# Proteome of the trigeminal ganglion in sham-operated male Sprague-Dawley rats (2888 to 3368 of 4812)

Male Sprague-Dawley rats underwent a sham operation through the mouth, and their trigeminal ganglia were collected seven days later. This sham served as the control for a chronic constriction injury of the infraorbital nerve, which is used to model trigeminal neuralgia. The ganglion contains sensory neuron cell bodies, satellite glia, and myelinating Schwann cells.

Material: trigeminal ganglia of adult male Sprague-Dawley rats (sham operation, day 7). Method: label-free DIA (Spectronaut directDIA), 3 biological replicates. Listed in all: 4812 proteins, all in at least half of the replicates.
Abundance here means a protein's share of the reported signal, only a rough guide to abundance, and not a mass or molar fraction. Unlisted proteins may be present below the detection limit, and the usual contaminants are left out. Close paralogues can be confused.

| Gene | Abundance (ppm) |
| --- | --- |
| Hnrnpul1 | 31 |
| Washc4 | 31 |
| F9 | 31 |
| Rnmt | 31 |
| Wdr48 | 31 |
| Crlf3 | 31 |
| Hspa13 | 31 |
| Coch | 31 |
| Edc4 | 31 |
| Sorbs3 | 31 |
| Cpped1 | 31 |
| Kcnc3 | 31 |
| Pts | 31 |
| Setd3 | 31 |
| Mta2 | 31 |
| Ttc38 | 31 |
| Madd | 31 |
| Np4 | 30 |
| Naa50 | 30 |
| Pnpt1 | 30 |
| Gorasp2 | 30 |
| Map7 | 30 |
| Arfgap1 | 30 |
| Rab30 | 30 |
| Fdxr | 30 |
| Pak3 | 30 |
| Slc12a9 | 30 |
| Luzp1 | 30 |
| Coq9 | 30 |
| Babam1 | 30 |
| Arfgef2 | 30 |
| Aplp1 | 30 |
| Tm9sf3 | 30 |
| Dpm3 | 30 |
| Dpp6 | 30 |
| Chid1 | 30 |
| Wdr54 | 30 |
| Ccar1 | 30 |
| Bag5 | 30 |
| Eif2b1 | 30 |
| Spast | 30 |
| Hhatl | 30 |
| Celf2 | 30 |
| Stx17 | 30 |
| Dynlt3 | 30 |
| Calcoco1 | 30 |
| Sgcd | 30 |
| Kndc1 | 30 |
| Cbx3 | 30 |
| Kdsr | 30 |
| Myg1 | 30 |
| Cfap36 | 30 |
| A0A8I5ZZX8 | 30 |
| Arhgap23 | 30 |
| Smc1a | 30 |
| Golga5 | 30 |
| Ntrk2 | 30 |
| Nudt14 | 30 |
| Csnk1g3 | 30 |
| Slc47a1 | 30 |
| Nck1 | 30 |
| Tcea1 | 30 |
| Ppp2r2d | 30 |
| Ndufaf1 | 30 |
| Lnpep | 30 |
| Sestd1 | 30 |
| Ube2i | 30 |
| Nipa1 | 29 |
| Synj2 | 29 |
| Rftn2 | 29 |
| Dock11 | 29 |
| Carmil2 | 29 |
| Decr2 | 29 |
| Stx6 | 29 |
| Itfg1 | 29 |
| Txndc9 | 29 |
| Cdc42bpa | 29 |
| Nsun2 | 29 |
| Ldlrap1 | 29 |
| Fhit | 29 |
| Galt | 29 |
| Nars2 | 29 |
| Jakmip3 | 29 |
| Maged1 | 29 |
| Sptb | 29 |
| Ago1 | 29 |
| Ctnnd2 | 29 |
| Endog | 29 |
| Reck | 29 |
| Tpmt | 29 |
| Prdx4 | 29 |
| Ptgis | 29 |
| Clvs1 | 29 |
| Itm2c | 29 |
| Tbc1d10b | 29 |
| Cyth1 | 29 |
| Pnkd | 29 |
| Ppp1r2 | 29 |
| Nacad | 29 |
| Man1b1 | 29 |
| Mob1a | 29 |
| A0A0G2JWZ2 | 29 |
| Prrc2c | 29 |
| Srgap2 | 29 |
| Ddx43 | 29 |
| Ube2f | 29 |
| Dlgap4 | 29 |
| Chd4 | 29 |
| Armc6 | 29 |
| Naprt | 29 |
| Amacr | 29 |
| Atrx | 29 |
| Eif4e | 29 |
| Smarca4 | 29 |
| Abcg3l3 | 28 |
| Ppfia1 | 28 |
| Clns1a | 28 |
| Col5a1 | 28 |
| Gcsh | 28 |
| Nup205 | 28 |
| Lamtor4 | 28 |
| Rps24 | 28 |
| Psmb8 | 28 |
| Srsf5 | 28 |
| Msrb2 | 28 |
| Srrt | 28 |
| Amfr | 28 |
| Epn1 | 28 |
| Tmcc3 | 28 |
| Seh1l | 28 |
| Faf1 | 28 |
| Nudt19 | 28 |
| Sigmar1 | 28 |
| Ptk2 | 28 |
| Cars2 | 28 |
| Pycr1 | 28 |
| Orm1 | 28 |
| Serpina3m | 28 |
| Cavin2 | 28 |
| Pdpr | 28 |
| Etl4 | 28 |
| D3ZW47 | 28 |
| Slc27a3 | 28 |
| Rraga | 28 |
| Carm1 | 28 |
| Scn4b | 28 |
| Hacd2 | 28 |
| Gsta6 | 28 |
| Golph3 | 28 |
| Stx8 | 28 |
| Prkg1 | 28 |
| Mindy1 | 28 |
| Ddx3y | 28 |
| Cul4a | 28 |
| Armcx3 | 28 |
| Mybbp1a | 28 |
| Arglu1 | 28 |
| Cetn2 | 28 |
| Phaf1 | 28 |
| Nt5c1a | 28 |
| Rufy1 | 28 |
| Itgam | 28 |
| Magoh | 28 |
| Itm2b | 28 |
| Nucks1 | 28 |
| Pnpla8 | 28 |
| Galns | 28 |
| Pde1c | 28 |
| Supv3l1 | 28 |
| Arpin | 28 |
| Mindy2 | 28 |
| Ubac1 | 28 |
| Cryzl1 | 27 |
| Aldh3b1 | 27 |
| Ttn | 27 |
| As3mt | 27 |
| Trpm3 | 27 |
| Mtus1 | 27 |
| Mta1 | 27 |
| Alg5 | 27 |
| Abcb8 | 27 |
| Crabp2 | 27 |
| Gsdme | 27 |
| Exoc6b | 27 |
| Gas2 | 27 |
| Akr1e2 | 27 |
| Washc2 | 27 |
| Gng5 | 27 |
| Dhx29 | 27 |
| Tial1 | 27 |
| P16391 | 27 |
| Cmtm4 | 27 |
| Impa2 | 27 |
| Dpp10 | 27 |
| Syt1 | 27 |
| Ighm | 27 |
| Arhgap1 | 27 |
| Ppp1r1a | 27 |
| Paxx | 27 |
| Zfr | 27 |
| Poglut3 | 27 |
| Stk4 | 27 |
| Srp54 | 27 |
| Snx16 | 27 |
| Cc2d1a | 27 |
| Ptdss2 | 27 |
| Pgpep1 | 27 |
| A0A8J8YRV3 | 27 |
| Pbxip1 | 27 |
| Uck1 | 27 |
| Lcn12 | 27 |
| Yipf4 | 27 |
| Rab3c | 27 |
| Mlip | 27 |
| Sun2 | 27 |
| Fmn2 | 27 |
| Nop58 | 27 |
| Cdc5l | 27 |
| Tnpo2 | 27 |
| Aox1 | 27 |
| Vps35l | 27 |
| Specc1 | 27 |
| Bphl | 27 |
| Mark2 | 27 |
| Rbsn | 27 |
| Alg11 | 27 |
| Ankrd13a | 27 |
| Mug6 | 27 |
| Nubp2 | 27 |
| Vps13c | 27 |
| Lrrc4b | 27 |
| Lactb | 26 |
| Trappc1 | 26 |
| Fgf12 | 26 |
| Abhd10 | 26 |
| Lancl3 | 26 |
| Btd | 26 |
| Atp6v1g2 | 26 |
| Ctsh | 26 |
| Supt16h | 26 |
| Slc12a4 | 26 |
| Apbb1 | 26 |
| Fkbp10 | 26 |
| Ate1 | 26 |
| Adh1 | 26 |
| Efhd1 | 26 |
| Vamp7 | 26 |
| C2cd5 | 26 |
| Taok1 | 26 |
| Cul4b | 26 |
| Pxn | 26 |
| Dkc1 | 26 |
| Phactr1 | 26 |
| Ppat | 26 |
| Tk2 | 26 |
| Sqstm1 | 26 |
| Erh | 26 |
| Rcc2 | 26 |
| Mmab | 26 |
| Hook3 | 26 |
| Pla2g6 | 26 |
| Micu3 | 26 |
| Gnpat | 26 |
| Glipr2 | 26 |
| Yif1b | 26 |
| Syap1 | 26 |
| Reep3 | 26 |
| Zeb2 | 26 |
| Atg7 | 26 |
| S100a8 | 26 |
| Baiap2 | 26 |
| Atp13a1 | 26 |
| Ppil3 | 26 |
| Pdcl3 | 26 |
| Slc24a2 | 26 |
| Stk3 | 26 |
| Commd7 | 26 |
| A0A8I6AVR1 | 26 |
| Palld | 26 |
| Ddx46 | 26 |
| Akr1c9 | 26 |
| Tsc22d2 | 26 |
| Itgb2 | 26 |
| Serpina6 | 26 |
| Itpr1 | 26 |
| Tanc1 | 26 |
| Trappc11 | 26 |
| Rpl24 | 26 |
| Rab24 | 26 |
| Kif3b | 26 |
| U2af1 | 25 |
| Pi4kb | 25 |
| Slmap | 25 |
| Tmem87a | 25 |
| Olfml1 | 25 |
| Adam17 | 25 |
| Cntfr | 25 |
| Lclat1 | 25 |
| Bri3bp | 25 |
| Hmgcr | 25 |
| Rpl38 | 25 |
| Prkar2b | 25 |
| Larp7 | 25 |
| Ptp4a1 | 25 |
| Rnf170 | 25 |
| Adhfe1 | 25 |
| Vti1b | 25 |
| Aebp1 | 25 |
| Jak1 | 25 |
| Mindy3 | 25 |
| Meak7 | 25 |
| Smarca5 | 25 |
| Bcs1l | 25 |
| Rftn1 | 25 |
| Inpp5j | 25 |
| Inppl1 | 25 |
| Gpx8 | 25 |
| Frrs1l | 25 |
| Hspb6 | 25 |
| Wwox | 25 |
| Vps51 | 25 |
| F7F9K9 | 25 |
| Pde12 | 25 |
| Phlda3 | 25 |
| Wdr6 | 25 |
| Nudcd1 | 25 |
| Rab28 | 25 |
| Cdh5 | 25 |
| Elp2 | 25 |
| Parp3 | 25 |
| Dhx36 | 25 |
| Entpd5 | 25 |
| Ogfr | 25 |
| Sgip1 | 25 |
| Irgm | 25 |
| Rhot2 | 25 |
| Ago2 | 25 |
| Aamp | 25 |
| Pkn1 | 25 |
| Nubpl | 25 |
| Dap3 | 25 |
| Plxna1 | 25 |
| Neo1 | 25 |
| Gpx3 | 25 |
| Ddx21 | 25 |
| Adsl | 25 |
| Nmnat1 | 25 |
| A0A0G2K9T9 | 25 |
| Dnajc8 | 25 |
| Rbmx | 25 |
| Usp19 | 25 |
| Trip10 | 24 |
| Fam91a1 | 24 |
| Prrc2a | 24 |
| Lpcat2 | 24 |
| Wdr20 | 24 |
| Nectin2 | 24 |
| Deptor | 24 |
| Mcrip1 | 24 |
| Sys1 | 24 |
| Csnk2a2 | 24 |
| Ripor1 | 24 |
| Alg9 | 24 |
| Slc25a29 | 24 |
| Sdhc | 24 |
| Aimp2 | 24 |
| Slc22a17 | 24 |
| Lsp1 | 24 |
| Ap3s1 | 24 |
| Rasal2 | 24 |
| Scamp2 | 24 |
| Ppp2r5a | 24 |
| Rph3a | 24 |
| Adcyap1r1 | 24 |
| Sel1l | 24 |
| Trappc10 | 24 |
| Lipe | 24 |
| Elmod2 | 24 |
| Romo1 | 24 |
| Htra1 | 24 |
| Vps53 | 24 |
| Tbl2 | 24 |
| Igfbp5 | 24 |
| Arfgef3 | 24 |
| Tra2b | 24 |
| Trappc12 | 24 |
| Ubxn6 | 24 |
| Srsf10 | 24 |
| Tnpo3 | 24 |
| Ro60 | 24 |
| Irf2bpl | 24 |
| H1-1 | 24 |
| Cbl | 24 |
| Cdc23 | 24 |
| Rnd2 | 24 |
| Timm9 | 24 |
| Cnot1 | 24 |
| Elp4 | 24 |
| Rad21 | 24 |
| Map2k7 | 23 |
| P08932 | 23 |
| Ik | 23 |
| Borcs6 | 23 |
| Strip1 | 23 |
| Fggy | 23 |
| Ppp2ca | 23 |
| Ggct | 23 |
| Selenos | 23 |
| Sec24b | 23 |
| Scg3 | 23 |
| Btbd8 | 23 |
| Kifbp | 23 |
| Plxnd1 | 23 |
| Oscp1 | 23 |
| Nectin1 | 23 |
| Gale | 23 |
| Cacna2d2 | 23 |
| Zdhhc20 | 23 |
| Ralbp1 | 23 |
| Cdc16 | 23 |
| Camsap2 | 23 |
| G3V7H4 | 23 |
| Fam120c | 23 |
| Tmcc2 | 23 |
| Mecr | 23 |
| Itgb5 | 23 |
| Srp19 | 23 |
| Rab9a | 23 |
| Rcan2 | 23 |
| Ralgapb | 23 |
| Fbxo6 | 23 |
| C1h19orf12 | 23 |
| Golga3 | 23 |
| Nav1 | 23 |
| Erc1 | 23 |
| Atrn | 23 |
| Tinagl1 | 23 |
| Eno3 | 23 |
| Bcr | 23 |
| Vps39 | 23 |
| Zzef1 | 23 |
| Slc5a3 | 23 |
| Man2b1 | 23 |
| Arpc1b | 23 |
| Mtmr10 | 23 |
| ENSRNOG00000064589 | 23 |
| Slc9a1 | 23 |
| Cisd3 | 23 |
| A0A8I5ZV66 | 23 |
| Stau1 | 23 |
| Ret | 23 |
| Ppic | 23 |
| Spryd7 | 23 |
| Hlcs | 23 |
| Ythdf1 | 23 |
| Arhgap17 | 23 |
| Ptms | 23 |
| Tctn2 | 23 |
| Sts | 23 |
| Snx15 | 23 |
| Lima1 | 23 |
| Pik3cb | 23 |
| Mcee | 23 |
| Eif2ak2 | 23 |
| Sptlc1 | 23 |
| Ppfibp1 | 23 |
| Pip5k1a | 23 |
| Polr2e | 23 |
| Gstm4 | 23 |
| Stxbp5 | 23 |
| A0A8I5Y757 | 23 |
| Prpf6 | 23 |
| Stard3nl | 23 |
| Fxn | 23 |
| Crppa | 23 |
| Casp9 | 23 |
| Abraxas2 | 23 |
| Col28a1 | 23 |
| Ncbp1 | 23 |
| Clip3 | 23 |
| Nos1 | 23 |